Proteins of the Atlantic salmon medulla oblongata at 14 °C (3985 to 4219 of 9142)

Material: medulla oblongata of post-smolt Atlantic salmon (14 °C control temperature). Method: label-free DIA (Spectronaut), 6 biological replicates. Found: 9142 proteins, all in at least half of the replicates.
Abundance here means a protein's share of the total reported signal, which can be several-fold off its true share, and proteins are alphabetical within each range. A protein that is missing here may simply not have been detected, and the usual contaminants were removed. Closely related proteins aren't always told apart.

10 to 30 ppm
gene	protein id	description
ACOX3	C0H935	Acyl-coenzyme A oxidase
ADK	C0H8Q7	Adenosine kinase
ADX	C0HAS6	Adrenodoxin, mitochondrial
AKTS1	C0HAV4	Proline-rich AKT1 substrate 1
ARC1B	C0HBR6	Actin-related protein 2/3 complex subunit
ARHL2	B5XG88	ADP-ribose glycohydrolase ARH3
ARP3	C0HBE5	Actin-related protein 3
AS3MT	B9ELI8	Arsenite methyltransferase
bag5	A0A1S3R0M0	BAG family molecular chaperone regulator 5 isoform X1
baiap3	A0A1S3S5V8	BAI1-associated protein 3
bre	A0A1S3SMC2	BRISC and BRCA1-A complex member 2
bysl	B5DGE9	Bystin
CBR4	B5X2Z8	Carbonyl reductase 4
cc134	B9EMI6	Coiled-coil domain-containing protein 134 isoform X1
ccz1	A0A1S3Q727	Vacuolar fusion protein CCZ1 homolog isoform X1
cdc42ep4	A0A1S3Q5X4	Cdc42 effector protein 4
CHCH2	B9ELH0	Coiled-coil-helix-coiled-coil-helix domain-containing protein 2
cisd2a	B9EPI1	CDGSH iron-sulfur domain-containing protein 2A
CJ033	B5X1Z4	Probable oxidoreductase C10orf33
cnpy3	A0A1S3NA07	Canopy homolog 3 isoform X1
cpne3	A0A1S3NBR9	Copine-3 isoform X1
csde1	C0H9T0	Cold shock domain-containing protein E1 isoform X1
CSGA	B5XAA2	C-factor
csnk2a2	A0A1S3KML5	Casein kinase II subunit alpha' isoform X1
dcc	A0A1S3LTY6	Netrin receptor DCC isoform X1
DEOC	B5X124	deoxyribose-phosphate aldolase
DHE3	C0HA51	glutamate dehydrogenase
dis3l2	A0A1S3LV65	DIS3-like exonuclease 2
dut	A0A1S3KW36	Deoxyuridine 5'-triphosphate nucleotidohydrolase
EPD	B5X393	Ependymin
eppk1	A0A1S3M1G1	epiplakin
gart	A0A1S3MUM9	Trifunctional purine biosynthetic protein adenosine-3
GRHPR	B5X0R3	Glyoxylate reductase/hydroxypyruvate reductase
gstz1	A0A1S3QIP7	maleylacetoacetate isomerase
hadh	A0A1S3SLB3	Hydroxyacyl-coenzyme A dehydrogenase, mitochondrial
HDDC3	B5XA02	Guanosine-3',5'-bis(Diphosphate) 3'-pyrophosphohydrolase MESH1-like
hebp1	A0A1S3L700	Heme-binding protein 1 isoform X1
hnmt	A0A1S3P170	Histamine N-methyltransferase isoform X1
KGUA	B5X4R6	guanylate kinase
LOC100136435	A0A1S3PXW4	Serum lectin isoform 1 precursor isoform X1
LOC100380651	A0A1S3RZY5	Protein virilizer homolog
LOC100380865	A0A1S3KTW4	Lysine--tRNA ligase
LOC106560665	A0A1S3KLM7	HECT-type E3 ubiquitin transferase
LOC106560687	A0A1S3KKY9	Calcium signal-modulating cyclophilin ligand-like
LOC106560852	A0A1S3KLU8	Copine-2-like
LOC106561658	A0A1S3KRS1	Probable 2-oxoglutarate dehydrogenase E1 component DHKTD1, mitochondrial
LOC106561907	A0A1S3KTU0	Src substrate cortactin-like isoform X1
LOC106562119	A0A1S3KU23	Solute carrier family 25 member 46
LOC106562436	A0A1S3KWW7	Unconventional myosin-Va-like
LOC106563179	A0A1S3KZ18	
LOC106563430	A0A1S3L0N0	non-specific serine/threonine protein kinase
LOC106563782	A0A1S3L2G7	Unconventional myosin-Vb-like isoform X1
LOC106563801	A0A1S3L2J1	Coronin
LOC106564358	A0A1S3L4J4	Protein O-GlcNAcase-like
LOC106564530	A0A1S3L582	Interleukin enhancer-binding factor 3-like isoform X1
LOC106564539	A0A1S3L5S8	Serine hydrolase-like protein
LOC106564830	A0A1S3L7F1	Complement C3-like
LOC106565222	A0A1S3L9D8	Serine/threonine-protein phosphatase 2A 55 kDa regulatory subunit B
LOC106565326	A0A1S3L9Y1	Prolargin-like isoform X1
LOC106565436	A0A1S3LB33	SAP domain-containing ribonucleoprotein-like isoform X2
LOC106565912	A0A1S3LDP2	Astrotactin-2-like
LOC106565970	A0A1S3LDX6	Glutamate receptor
LOC106566109	A0A1S3LF35	Tubulin beta chain
LOC106567107	A0A1S3LKI9	V-type proton ATPase subunit S1-like
LOC106567112	A0A1S3LKR6	Tyrosine-protein kinase
LOC106567242	A0A1S3LLC8	WD repeat-containing protein 13-like
LOC106567672	A0A1S3LQ50	Cell surface glycoprotein MUC18-like isoform X1
LOC106567878	A0A1S3LQH8	Misshapen-like kinase 1 isoform X1
LOC106567957	A0A1S3LR61	Coxsackievirus and adenovirus receptor homolog
LOC106567978	A0A1S3LRA0	Cytospin-B-like isoform X1
LOC106568272	A0A1S3LSW2	Tricarboxylate transport protein, mitochondrial
LOC106568901	A0A1S3LW55	Uncharacterized protein isoform X1
LOC106569442	A0A1S3LZC9	Zinc-binding protein A33-like
LOC106569926	A0A1S3M284	Leucine-rich repeat-containing protein 16A-like isoform X1
LOC106570001	A0A1S3M269	Voltage-dependent calcium channel gamma-4 subunit-like
LOC106570475	A0A1S3M5J6	Protein argonaute-2
LOC106570596	A0A1S3M5I4	SLIT-ROBO Rho GTPase-activating protein 3-like isoform X2
LOC106570688	A0A1S3M6P7	Histone deacetylase
LOC106571078	A0A1S3M7Q5	Myotubularin-related protein 9-like
LOC106571388	A0A1S3MA91	Golgi-associated PDZ and coiled-coil motif-containing protein-like isoform X1
LOC106571548	A0A1S3MAX1	aminoacyl-tRNA hydrolase
LOC106571951	A0A1S3MCX1	SPRY domain-containing protein 4-like
LOC106572068	A0A1S3ME35	Plexin A3 isoform X1
LOC106572208	A0A1S3MF05	Nuclease-sensitive element-binding protein 1-like isoform X1
LOC106573487	A0A1S3MLQ0	Ras-specific guanine nucleotide-releasing factor 1-like
LOC106573538	A0A1S3MLN9	Uncharacterized protein LOC106573538
LOC106574168	A0A1S3MQE8	WD repeat-containing protein 47-like isoform X1
LOC106575015	A0A1S3MV37	ADP-ribosylation factor-like protein 6
LOC106575118	A0A1S3MVM6	Myosin-11-like
LOC106575246	A0A1S3MVH4	Interferon-induced protein 44-like
LOC106575257	A0A1S3MVC1	Glycerol-3-phosphate dehydrogenase
LOC106576009	A0A1S3MYY0	Multidrug resistance protein 1-like
LOC106576024	A0A1S3MYI1	Regulator of nonsense transcripts 2-like isoform X1
LOC106576213	A0A1S3N112	Voltage-dependent P/Q-type calcium channel subunit alpha-1A-like isoform X1
LOC106576295	A0A1S3N1H2	Methionine aminopeptidase 2
LOC106576680	A0A1S3N2A2	Golgi-specific brefeldin A-resistance guanine nucleotide exchange factor 1-like isoform X1
LOC106577117	A0A1S3N4M6	PrdX deacylase domain-containing protein 1
LOC106577335	A0A1S3N5P9	Ryanodine receptor 2-like
LOC106577405	A0A1S3N5X5	Ryanodine receptor 2-like
LOC106577456	A0A1S3N699	Sodium/potassium/calcium exchanger 2-like isoform X1
LOC106577756	A0A1S3N7Y4	Ephrin-B3-like
LOC106577824	A0A1S3N8P5	Prostaglandin reductase 1
LOC106578615	A0A1S3NC93	Receptor-type tyrosine-protein phosphatase N2-like isoform X1
LOC106579122	A0A1S3NGA1	Protein FAM171A2-like
LOC106579281	A0A1S3NGF2	S-adenosylmethionine synthase
LOC106579633	A0A1S3NID8	Nectin-1-like
LOC106579970	A0A1S3NL33	Nascent polypeptide-associated complex subunit alpha, muscle-specific form-like
LOC106580495	A0A1S3NNU3	hexokinase
LOC106580635	A0A1S3NPS8	Protein rapunzel isoform X2
LOC106580918	A0A1S3NRB2	Mitochondrial fission factor
LOC106581335	A0A1S3NTS8	Integrin-linked protein kinase
LOC106582521	A0A1S3P0V7	Receptor-type tyrosine-protein phosphatase-like N
LOC106583241	A0A1S3P4X6	Complement C1q-like protein 4
LOC106583833	A0A1S3P8H4	Constitutive coactivator of PPAR-gamma-like protein 1 homolog isoform X3
LOC106584035	A0A1S3P9P2	Tyrosine-protein phosphatase auxilin isoform X1
LOC106584191	A0A1S3PAK3	Aquaporin-4-like isoform X1
LOC106584740	A0A1S3PDR9	cAMP-regulated phosphoprotein 19-like
LOC106585041	A0A1S3PF76	Ras GTPase-activating-like protein IQGAP1 isoform X1
LOC106585492	A0A1S3PHY4	RNA-binding protein Musashi homolog 1 isoform X1
LOC106585982	A0A1S3PLK7	Iron-sulfur cluster assembly 1 homolog, mitochondrial-like
LOC106586113	A0A1S3PMA7	Inactive dipeptidyl peptidase 10-like isoform X1
LOC106586262	A0A1S3PM95	Dedicator of cytokinesis protein 9-like isoform X1
LOC106586456	A0A1S3PNI2	Titin-like isoform X1
LOC106586460	A0A1S3PNP5	SEC14 domain and spectrin repeat-containing protein 1-like isoform X1
LOC106586488	A0A1S3PNS4	GDP-Man:Man(3)GlcNAc(2)-PP-Dol alpha-1,2-mannosyltransferase
LOC106588417	A0A1S3Q055	[tau protein] kinase
LOC106588564	A0A1S3PZP1	Hepatoma-derived growth factor-like isoform X1
LOC106588694	A0A1S3Q0D5	tRNA (cytosine(34)-C(5))-methyltransferase
LOC106588814	A0A1S3Q1A4	Phosphoprotein associated with glycosphingolipid-enriched microdomains 1-like
LOC106589274	A0A1S3Q3G4	Syntaxin-4-like
LOC106590118	A0A1S3Q8B9	Ubiquitin-like modifier-activating enzyme 5
LOC106591029	A0A1S3QE22	Ankyrin-3-like
LOC106591262	A0A1S3QEV1	Uncharacterized protein isoform X1
LOC106591834	A0A1S3QF01	Collagen alpha-2(VI) chain-like
LOC106592341	A0A1S3QGM2	Guanine nucleotide-binding protein subunit gamma
LOC106592729	A0A1S3QHM1	GPI transamidase component PIG-S-like
LOC106593519	A0A1S3QLU3	cGMP-dependent 3',5'-cyclic phosphodiesterase-like
LOC106599430	A0A1S3R1A2	Laminin subunit gamma-1-like
LOC106601009	A0A1S3R999	Disintegrin and metalloproteinase domain-containing protein 11-like isoform X1
LOC106601235	A0A1S3R8S5	Tetratricopeptide repeat protein 7B isoform X1
LOC106601353	A0A1S3R9F2	Choline transporter-like protein
LOC106601804	A0A1S3RD35	ADP-ribosylation factor-binding protein GGA3-like
LOC106602125	A0A1S3RE68	Proteasome-associated protein ECM29 homolog
LOC106602197	A0A1S3RDH2	Calcium uptake protein 3, mitochondrial-like
LOC106602198	A0A1S3RE85	Tumor suppressor candidate 3
LOC106602719	A0A1S3RGW1	RNA helicase
LOC106603082	A0A1S3RHL7	Spermine synthase-like
LOC106603123	A0A1S3RHS1	Signal-induced proliferation-associated protein 1-like isoform X1
LOC106603334	A0A1S3RKM1	Plastin-3
LOC106603903	A0A1S3RMU6	C-terminal-binding protein 1-like isoform X1
LOC106604087	A0A1S3RNQ5	Plastin-3-like
LOC106604230	A0A1S3RPI1	Septin
LOC106604472	A0A1S3RRW8	Sidoreflexin
LOC106604536	A0A1S3RQX3	Dihydropteridine reductase-like
LOC106604654	A0A1S3RT27	Catenin delta-1-like isoform X1
LOC106604772	A0A1S3RTV4	protein-serine/threonine phosphatase
LOC106604848	A0A1S3RSX6	receptor protein-tyrosine kinase
LOC106604925	A0A1S3RTA8	Receptor expression-enhancing protein
LOC106605311	A0A1S3RVF7	Lamin-A-like
LOC106605404	A0A1S3RW38	Abhydrolase domain-containing protein 16A-like isoform X1
LOC106605435	A0A1S3RWC7	Nucleoside diphosphate-linked moiety X motif 17
LOC106605818	C0HAA4	Epsin-1-like
LOC106606575	A0A1S3S2B1	Baculoviral IAP repeat-containing protein 6-like isoform X1
LOC106606975	A0A1S3S415	Na(+)/H(+) exchange regulatory cofactor NHE-RF
LOC106606976	A0A1S3S3N3	Ras-related protein Rab-37-like isoform X1
LOC106607216	A0A1S3S4Y5	Hemicentin-1-like
LOC106607273	A0A1S3S5G1	SH3 and cysteine-rich domain-containing protein 2-like
LOC106607700	A0A1S3S7U1	Heterogeneous nuclear ribonucleoprotein Q-like isoform X2
LOC106608035	A0A1S3SA01	Protein EFR3 homolog B isoform X1
LOC106608148	A0A1S3SAK9	Disks large-associated protein 2-like isoform X1
LOC106608247	A0A1S3SB53	non-specific serine/threonine protein kinase
LOC106608716	A0A1S3SD72	Latrophilin-3-like
LOC106608759	A0A1S3SDD3	Diamine acetyltransferase 2-like
LOC106609325	A0A1S3SGM1	10-formyltetrahydrofolate dehydrogenase
LOC106609395	A0A1S3SH36	Membrane-associated guanylate kinase, WW and PDZ domain-containing protein 2-like isoform X1
LOC106609595	A0A1S3SI57	Protein piccolo-like
LOC106610436	A0A1S3SLT4	Zinc finger protein 638-like isoform X1
LOC106610664	A0A1S3SML8	peptide-methionine (S)-S-oxide reductase
LOC106611522	A0A1S3SSG4	C1GALT1-specific chaperone 1-like
LOC106611702	A0A1S3STJ6	Pre-mRNA-processing factor 19
LOC106611852	A0A1S3SUB9	Protocadherin gamma-A11-like
LOC106612082	A0A1S3SVM3	N-terminal kinase-like protein isoform X1
LOC106612091	A0A1S3SVP0	Tetratricopeptide repeat protein 9C-like
LOC106612181	A0A1S3SW91	Glutamate receptor
LOC106612300	A0A1S3SWU6	ES1 protein homolog, mitochondrial-like
LOC106612408	A0A1S3SXC6	RUN and FYVE domain-containing protein 2-like isoform X1
LOC106612425	A0A1S3SXF1	Hepatocyte cell adhesion molecule-like
LOC106612623	A0A1S3SYL6	AarF domain-containing protein kinase 4-like
LOC106612664	A0A1S3SYW5	Transmembrane protein 199-like
LOC106612961	A0A1S3T0P6	2-hydroxyacyl-CoA lyase 2
LOC106613326	A0A1S3T2T1	Beta-arrestin-1 isoform X1
LOC106613347	A0A1S3T2Z1	ryanodine receptor 1-like
LOC106613612	A0A1S3T4K6	Paralemmin-1-like isoform X1
LOC106613719	A0A1S3T577	Phosphatidylinositol 4-phosphate 5-kinase type-1 gamma-like isoform X1
LOC106613935	A0A1S3T6N2	Kininogen-1-like
mboat7	A0A1S3N6A2	Lysophospholipid acyltransferase 7 isoform X1
MKK6	A9UK00	mitogen-activated protein kinase kinase
mrpl19	A0A1S3M859	39S ribosomal protein L19, mitochondrial
mrpl9	A0A1S3M3X4	39S ribosomal protein L9, mitochondrial
mtus2	A0A1S3NV65	Microtubule-associated tumor suppressor candidate 2
mvk	A0A1S3NLY7	Mevalonate kinase
nagk	A0A1S3NAJ3	N-acetyl-D-glucosamine kinase
NARG1	B5X2S1	N-alpha-acetyltransferase 15, NatA auxiliary subunit
pacs2	A0A1S3SS32	Phosphofurin acidic cluster sorting protein 2 isoform X1
PARP3	B5X1N3	Poly [ADP-ribose] polymerase
PHP14	B5X7K4	14 kDa phosphohistidine phosphatase
PPIF	B9EL76	Peptidyl-prolyl cis-trans isomerase
ppp6r2	A0A1S3KP94	Serine/threonine-protein phosphatase 6 regulatory subunit 2 isoform X1
PTA1	B9ENR2	Pleiotrophic factor-alpha-1
RAB5C	B5X4R4	Ras-related protein Rab-5C
ric8b	A0A1S3KQ72	Synembryn
RL5	B5XFA1	60S ribosomal protein L5
RM39	B5XET4	39S ribosomal protein L39, mitochondrial-like
RPAB5	B5XCJ5	DNA-directed RNA polymerases I, II, and III subunit RPABC5
rps8	B5DGK7	40S ribosomal protein S8
RS21	B5XGU1	40S ribosomal protein S21
SEPT2	B5X499	Septin
sez6l2	A0A1S3R705	Seizure 6-like protein 2
SF3A3	B5X1D0	Splicing factor 3A subunit 3
sf3b2	C0HA72	Splicing factor 3B subunit 2 isoform X1
sh3glb1	A0A1S3NBJ8	Endophilin-B1
SPCS1	C0H704	Signal peptidase complex subunit 1
srp68	A0A1S3PY38	Signal recognition particle subunit SRP68
syngr3	A0A1S3QG90	Synaptogyrin
them6	A0A1S3QSB7	Protein THEM6 isoform X1
TIM23	B5X184	Mitochondrial import inner membrane translocase subunit TIM23
tldc1	A0A1S3KM80	TLD domain-containing protein 1
TPPC2	B5XBG3	Trafficking protein particle complex subunit 2
ttr	A0A1S3KJ28	Transthyretin
TXND1	C0H9D4	Thioredoxin domain-containing protein 1
TYPH	B5X3F7	Thymidine phosphorylase
uba3	A0A1S3P3D3	NEDD8-activating enzyme E1 catalytic subunit
ubr1	A0A1S3QTJ8	E3 ubiquitin-protein ligase
ULA1	B5X1A2	NEDD8-activating enzyme E1 regulatory subunit
wdr41	A0A1S3LT54	WD repeat-containing protein 41 isoform X1